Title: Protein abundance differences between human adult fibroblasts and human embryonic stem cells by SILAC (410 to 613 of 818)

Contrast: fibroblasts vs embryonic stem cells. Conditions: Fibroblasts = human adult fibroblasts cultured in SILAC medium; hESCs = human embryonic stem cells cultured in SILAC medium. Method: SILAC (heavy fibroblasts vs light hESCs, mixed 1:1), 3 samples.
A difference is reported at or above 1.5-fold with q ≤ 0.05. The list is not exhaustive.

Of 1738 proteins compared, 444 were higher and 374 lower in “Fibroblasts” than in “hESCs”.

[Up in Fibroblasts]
Gene,Protein id,Protein,Fold,q
MACROH2A1,O75367,Core histone macro-H2A.1,2.6×,0.0005
ARF6,P62330,ADP-ribosylation factor 6,2.6×,0.0004
MTDH,Q86UE4,Protein LYRIC,2.6×,0.001
SRPRB,Q9Y5M8,Signal recognition particle receptor subunit beta,2.6×,0.0004
GNA11,P29992,Guanine nucleotide-binding protein subunit alpha-11,2.6×,0.002
CD81,P60033,CD81 antigen,2.6×,0.0004
FNDC3B,Q53EP0,Fibronectin type III domain-containing protein 3B,2.6×,0.0009
ITGB1,P05556,Integrin beta-1,2.6×,0.0004
SEPTIN11,Q9NVA2,Septin-11,2.6×,0.0006
CNP,P09543,"2',3'-cyclic-nucleotide 3'-phosphodiesterase",2.6×,0.0004
MAP1B,P46821,Microtubule-associated protein 1B,2.5×,0.002
PLXNB2,O15031,Plexin-B2,2.5×,0.006
ALDH1L2,Q3SY69,Mitochondrial 10-formyltetrahydrofolate dehydrogenase,2.5×,0.001
RBM3,P98179,RNA-binding protein 3,2.5×,0.002
HEXB,P07686,Beta-hexosaminidase subunit beta,2.5×,0.0007
STX12,Q86Y82,Syntaxin-12,2.5×,0.0005
GBF1,Q92538,Golgi-specific brefeldin A-resistance guanine nucleotide exchange factor 1,2.5×,0.0007
FARP1,Q9Y4F1,"FERM, ARHGEF and pleckstrin domain-containing protein 1",2.5×,0.0007
SMARCC2,Q8TAQ2,SWI/SNF complex subunit SMARCC2,2.5×,0.0007
HEXA,P06865,Beta-hexosaminidase subunit alpha,2.5×,0.002
MSN,P26038,Moesin,2.4×,0.0006
MANF,P55145,Mesencephalic astrocyte-derived neurotrophic factor,2.4×,0.0006
B3KN06,B3KN06,Coronin,2.4×,0.0006
RCN1,Q15293,Reticulocalbin-1,2.4×,0.0005
MARCKS,P29966,Myristoylated alanine-rich C-kinase substrate,2.4×,0.0005
ARPC1B,O15143,Actin-related protein 2/3 complex subunit 1B,2.4×,0.001
GLB1,P16278,Beta-galactosidase,2.4×,0.0006
TRAM1,Q15629,Translocating chain-associated membrane protein 1,2.4×,0.01
GNAS,P63092,Guanine nucleotide-binding protein G(s) subunit alpha isoforms short,2.4×,0.0005
MMP14,P50281,Matrix metalloproteinase-14,2.4×,0.001
FAM120A,Q9NZB2,Constitutive coactivator of PPAR-gamma-like protein 1,2.4×,0.002
BCAP31,P51572,B-cell receptor-associated protein 31,2.4×,0.0006
CALR,P27797,Calreticulin,2.4×,0.0005
HADHB,P55084,"Trifunctional enzyme subunit beta, mitochondrial",2.4×,0.0004
MEAK7,Q6P9B6,MTOR-associated protein MEAK7,2.4×,0.0005
RAB2A,P61019,Ras-related protein Rab-2A,2.3×,0.0005
ACTR1B,P42025,Beta-centractin,2.3×,0.002
MGST3,O14880,"Glutathione S-transferase 3, mitochondrial",2.3×,0.0005
SEC61A1,P61619,Protein transport protein Sec61 subunit alpha isoform 1,2.3×,0.0006
F3,P13726,Tissue factor,2.3×,0.004
CNIH1,O95406,Protein cornichon homolog 1,2.3×,0.003
LRRFIP1,Q32MZ4,Leucine-rich repeat flightless-interacting protein 1,2.3×,0.0007
WFS1,O76024,Wolframin,2.3×,0.002
ACTR1A,P61163,Alpha-centractin,2.3×,0.001
PARVA,Q9NVD7,Alpha-parvin,2.3×,0.0007
G6PD,P11413,Glucose-6-phosphate 1-dehydrogenase,2.3×,0.002
OGDH,Q02218,2-oxoglutarate dehydrogenase complex component E1,2.3×,0.0006
ILVBL,A1L0T0,2-hydroxyacyl-CoA lyase 2,2.3×,0.003
APMAP,Q9HDC9,Adipocyte plasma membrane-associated protein,2.3×,0.0005
PTTG1IP,P53801,Pituitary tumor-transforming gene 1 protein-interacting protein,2.2×,0.001
RAB5C,P51148,Ras-related protein Rab-5C,2.2×,0.0007
FTL,P02792,Ferritin light chain,2.2×,0.002
CTBP1,Q13363,C-terminal-binding protein 1,2.2×,0.002
SLC39A7,Q92504,Zinc transporter SLC39A7,2.2×,0.003
ADAM9,Q13443,Disintegrin and metalloproteinase domain-containing protein 9,2.2×,0.002
AP1M1,Q9BXS5,AP-1 complex subunit mu-1,2.2×,0.003
ANXA2/ANXA2P2,P07355,Annexin A2,2.2×,0.0008
FLII,Q13045,Protein flightless-1 homolog,2.2×,0.0007
SOD2,P04179,"Superoxide dismutase [Mn], mitochondrial",2.2×,0.0008
SNX9,Q9Y5X1,Sorting nexin-9,2.2×,0.0007
DCTN1,Q14203,Dynactin subunit 1,2.2×,0.0007
PTK7,Q13308,Inactive tyrosine-protein kinase 7,2.2×,0.0007
IKBIP,Q70UQ0,Inhibitor of nuclear factor kappa-B kinase-interacting protein,2.2×,0.0007
HNRNPUL2,Q1KMD3,Heterogeneous nuclear ribonucleoprotein U-like protein 2,2.2×,0.0007
FLNA,P21333,Filamin-A,2.2×,0.001
ABCF2,Q9UG63,ATP-binding cassette sub-family F member 2,2.2×,0.0005
STT3B,Q8TCJ2,Dolichyl-diphosphooligosaccharide--protein glycosyltransferase subunit STT3B,2.2×,0.0007
GNS,P15586,N-acetylglucosamine-6-sulfatase,2.2×,0.002
NRP1,O14786,Neuropilin-1,2.1×,0.04
NEXN,Q0ZGT2,Nexilin,2.1×,0.006
LMAN1,P49257,Protein ERGIC-53,2.1×,0.0005
IQGAP1,P46940,Ras GTPase-activating-like protein IQGAP1,2.1×,0.0009
SDF2,Q99470,Stromal cell-derived factor 2,2.1×,0.002
NANS,Q9NR45,N-acetylneuraminate-9-phosphate synthase,2.1×,0.0006
AP2B1,P63010,AP-2 complex subunit beta,2.1×,0.0007
STT3A,P46977,Dolichyl-diphosphooligosaccharide--protein glycosyltransferase subunit STT3A,2.1×,0.0006
RPN1,P04843,Dolichyl-diphosphooligosaccharide--protein glycosyltransferase subunit 1,2.1×,0.0006
ILK,Q13418,Scaffold protein ILK,2.1×,0.001
EEA1,Q15075,Early endosome antigen 1,2.1×,0.007
ERLEC1,Q96DZ1,Endoplasmic reticulum lectin 1,2.1×,0.002
MYH9,P35579,Myosin-9,2.1×,0.004
NUMA1,Q14980,Nuclear mitotic apparatus protein 1,2.1×,0.0008
CLPTM1L,Q96KA5,Lipid scramblase CLPTM1L,2×,0.0007
GOLGB1,Q14789,Golgin subfamily B member 1,2×,0.007
SSR4,P51571,Translocon-associated protein subunit delta,2×,0.002
DNAJB11,Q9UBS4,DnaJ homolog subfamily B member 11,2×,0.001
ALG5,Q9Y673,Dolichyl-phosphate beta-glucosyltransferase,2×,0.004
NUCB1,Q02818,Nucleobindin-1,2×,0.001
RETSAT,Q6NUM9,"All-trans-retinol 13,14-reductase",2×,0.002
PRPS1,P60891,Ribose-phosphate pyrophosphokinase 1,2×,0.0008
TXNRD1,Q16881,"Thioredoxin reductase 1, cytoplasmic",2×,0.002
GNB2,P62879,Guanine nucleotide-binding protein G(I)/G(S)/G(T) subunit beta-2,2×,0.0008
RDX,P35241,Radixin,2×,0.0007
RAB7A,P51149,Ras-related protein Rab-7a,2×,0.0006
SEC31A,O94979,Protein transport protein Sec31A,2×,0.0009
ERGIC2,Q96RQ1,Endoplasmic reticulum-Golgi intermediate compartment protein 2,2×,0.006
CIRBP,Q14011,Cold-inducible RNA-binding protein,2×,0.0007
CLTC,Q00610,Clathrin heavy chain 1,2×,0.0006
GPX8,Q8TED1,Probable glutathione peroxidase 8,2×,0.001
RAB1A,P62820,Ras-related protein Rab-1A,2×,0.0007
RHOA,P61586,Transforming protein RhoA,2×,0.0006
ACTN1,P12814,Alpha-actinin-1,2×,0.001

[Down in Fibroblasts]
Gene,Accession,Description,Fold,q
DDX52,Q9Y2R4,Probable ATP-dependent RNA helicase DDX52,2.1×,0.001
DSG2,Q14126,Desmoglein-2,2.1×,0.005
PARK7,Q99497,Parkinson disease protein 7,2.1×,0.003
GDI2,P50395,Rab GDP dissociation inhibitor beta,2.1×,0.002
C1QBP,Q07021,"Complement component 1 Q subcomponent-binding protein, mitochondrial",2.1×,0.001
PDP1,Q9P0J1,"[Pyruvate dehydrogenase [acetyl-transferring]]-phosphatase 1, mitochondrial",2.1×,0.004
NACA,Q13765,Nascent polypeptide-associated complex subunit alpha,2.1×,0.001
ST13/ST13P4,P50502,Hsc70-interacting protein,2.1×,0.0009
EIF4H,Q15056,Eukaryotic translation initiation factor 4H,2.1×,0.009
CBX5,P45973,Chromobox protein homolog 5,2×,0.0009
PNP,P00491,Purine nucleoside phosphorylase,2×,0.004
MSH6,P52701,DNA mismatch repair protein Msh6,2×,0.001
NPEPPS,P55786,Puromycin-sensitive aminopeptidase,2×,0.001
XPO1,O14980,Exportin-1,2×,0.001
PDXDC1,Q6P996,Pyridoxal-dependent decarboxylase domain-containing protein 1,2×,0.001
DNAJA2,O60884,DnaJ homolog subfamily A member 2,2×,0.001
EPS8L2,Q9H6S3,Epidermal growth factor receptor kinase substrate 8-like protein 2,2×,0.02
MARS1,P56192,"Methionine--tRNA ligase, cytoplasmic",2×,0.001
ACACA,Q13085,Acetyl-CoA carboxylase 1,2×,0.007
PARP1,P09874,Poly [ADP-ribose] polymerase 1,2×,0.001
LARS1,Q9P2J5,"Leucine--tRNA ligase, cytoplasmic",2×,0.001
ALDH7A1,P49419,Alpha-aminoadipic semialdehyde dehydrogenase,2×,0.002
AKR1B1,P15121,Aldo-keto reductase family 1 member B1,1.9×,0.002
POLDIP3,Q9BY77,Polymerase delta-interacting protein 3,1.9×,0.004
PDLIM1,O00151,PDZ and LIM domain protein 1,1.9×,0.002
MSH2,P43246,DNA mismatch repair protein Msh2,1.9×,0.005
TXN,P10599,Thioredoxin,1.9×,0.005
NAA15,Q9BXJ9,"N-alpha-acetyltransferase 15, NatA auxiliary subunit",1.9×,0.001
PDPR,Q8NCN5,"Pyruvate dehydrogenase phosphatase regulatory subunit, mitochondrial",1.9×,0.002
CAND1,Q86VP6,Cullin-associated NEDD8-dissociated protein 1,1.9×,0.001
GFPT1,Q06210,Glutamine--fructose-6-phosphate aminotransferase [isomerizing] 1,1.9×,0.003
NAP1L1,P55209,Nucleosome assembly protein 1-like 1,1.9×,0.001
CNN2,Q99439,Calponin-2,1.9×,0.002
TIMM44,O43615,Mitochondrial import inner membrane translocase subunit TIM44,1.9×,0.01
CSTB,P04080,Cystatin-B,1.9×,0.008
ADAR,P55265,Double-stranded RNA-specific adenosine deaminase,1.9×,0.001
A0A1W2PNV4,A0A1W2PNV4,Actin-related protein 2/3 complex subunit 1A,1.9×,0.005
IPO4,Q8TEX9,Importin-4,1.9×,0.005
ARFGEF1,Q9Y6D6,Brefeldin A-inhibited guanine nucleotide-exchange protein 1,1.9×,0.02
HMGB3,O15347,High mobility group protein B3,1.9×,0.003
LUC7L3,O95232,Luc7-like protein 3,1.9×,0.008
SMARCAD1,Q9H4L7,SWI/SNF-related matrix-associated actin-dependent regulator of chromatin subfamily A containing DEAD/H box 1,1.9×,0.005
MTHFD2,P13995,"Bifunctional methylenetetrahydrofolate dehydrogenase/cyclohydrolase, mitochondrial",1.8×,0.001
ANP32A,P39687,Acidic leucine-rich nuclear phosphoprotein 32 family member A,1.8×,0.002
NIFK,Q9BYG3,MKI67 FHA domain-interacting nucleolar phosphoprotein,1.8×,0.002
HNRNPA0,Q13151,Heterogeneous nuclear ribonucleoprotein A0,1.8×,0.001
GARS1,P41250,Glycine--tRNA ligase,1.8×,0.002
SUGT1,Q9Y2Z0,Protein SGT1 homolog,1.8×,0.001
SMARCA5,O60264,SWI/SNF-related matrix-associated actin-dependent regulator of chromatin subfamily A member 5,1.8×,0.002
SARNP,P82979,SAP domain-containing ribonucleoprotein,1.8×,0.009
METAP2,P50579,Methionine aminopeptidase 2,1.8×,0.002
PHB2,Q99623,Prohibitin-2,1.8×,0.002
TJP1,Q07157,Tight junction protein 1,1.8×,0.001
UBE2I,P63279,SUMO-conjugating enzyme UBC9,1.8×,0.002
PTMA,P06454,Prothymosin alpha,1.8×,0.001
PPP2R2A,P63151,Serine/threonine-protein phosphatase 2A 55 kDa regulatory subunit B alpha isoform,1.8×,0.002
PHB1,P35232,Prohibitin 1,1.8×,0.002
GOT2,P00505,"Aspartate aminotransferase, mitochondrial",1.8×,0.001
ARF1/ARF3,P84077,ADP-ribosylation factor 1,1.8×,0.002
TCEA1,P23193,Transcription elongation factor A protein 1,1.8×,0.006
NUDC,Q9Y266,Nuclear migration protein nudC,1.8×,0.002
ERP29,P30040,Endoplasmic reticulum resident protein 29,1.8×,0.002
NME2,P22392,Nucleoside diphosphate kinase B,1.8×,0.005
PLAA,Q9Y263,Phospholipase A-2-activating protein,1.8×,0.002
RRP1B,Q14684,Ribosomal RNA processing protein 1 homolog B,1.8×,0.05
WDR12,Q9GZL7,Ribosome biogenesis protein WDR12,1.8×,0.006
EEF2,P13639,Elongation factor 2,1.8×,0.003
LEMD3,Q9Y2U8,Inner nuclear membrane protein Man1,1.8×,0.02
DNAJA1,P31689,DnaJ homolog subfamily A member 1,1.8×,0.005
LPP,Q93052,Lipoma-preferred partner,1.8×,0.004
B3KNC3,B3KNC3,"cDNA FLJ14222 fis, clone NT2RP3003992, highly similar to Nucleolar complex protein 2 homolog",1.8×,0.003
PES1,O00541,Pescadillo homolog,1.8×,0.007
DNM1L,O00429,Dynamin-1-like protein,1.8×,0.004
GNL2,Q13823,Nucleolar GTP-binding protein 2,1.8×,0.006
PRRC2C,Q9Y520,Protein PRRC2C,1.8×,0.02
TIMM23/TIMM23B,O14925,Mitochondrial import inner membrane translocase subunit Tim23,1.7×,0.007
RBM4/RBM4B,Q9BWF3,RNA-binding protein 4,1.7×,0.02
CRKL,P46109,Crk-like protein,1.7×,0.01
PCBP2,Q15366,Poly(rC)-binding protein 2,1.7×,0.003
MRPS22,P82650,Small ribosomal subunit protein mS22,1.7×,0.01
YTHDF2,Q9Y5A9,YTH domain-containing family protein 2,1.7×,0.002
SORT1,Q99523,Sortilin,1.7×,0.008
GCN1,Q92616,Stalled ribosome sensor GCN1,1.7×,0.002
TBC1D15,Q8TC07,TBC1 domain family member 15,1.7×,0.004
PTPA,Q15257,Serine/threonine-protein phosphatase 2A activator,1.7×,0.004
NOL11,Q9H8H0,Nucleolar protein 11,1.7×,0.01
TUBA1C,Q9BQE3,Tubulin alpha-1C chain,1.7×,0.01
ACO1,P21399,Cytoplasmic aconitate hydratase,1.7×,0.01
EEF1E1,O43324,Eukaryotic translation elongation factor 1 epsilon-1,1.7×,0.004
MCU,Q8NE86,"Calcium uniporter protein, mitochondrial",1.7×,0.002
FUS,P35637,RNA-binding protein FUS,1.7×,0.002
PODXL,O00592,Podocalyxin,1.7×,0.003
NUP37,Q8NFH4,Nucleoporin Nup37,1.7×,0.007
GALNT1,Q10472,Polypeptide N-acetylgalactosaminyltransferase 1,1.7×,0.008
SMARCC1,Q92922,SWI/SNF complex subunit SMARCC1,1.7×,0.004
NUDCD1,Q96RS6,NudC domain-containing protein 1,1.7×,0.007
DDX21,Q9NR30,Nucleolar RNA helicase 2,1.7×,0.003
PDCD11,Q14690,Protein RRP5 homolog,1.7×,0.02
DDX18,Q9NVP1,ATP-dependent RNA helicase DDX18,1.7×,0.002
MPHOSPH10,O00566,U3 small nucleolar ribonucleoprotein protein MPP10,1.7×,0.009
NPM1,P06748,Nucleophosmin,1.7×,0.002
TRMT10C,Q7L0Y3,tRNA methyltransferase 10 homolog C,1.7×,0.02